== CerP 24:1 ==

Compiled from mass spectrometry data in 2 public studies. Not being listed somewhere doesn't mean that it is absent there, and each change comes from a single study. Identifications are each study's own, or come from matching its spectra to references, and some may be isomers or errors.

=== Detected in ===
* epididymal adipose tissue (Mus musculus); 1 study
* liver (Mus musculus); 1 study
* skeletal muscle (Mus musculus); 1 study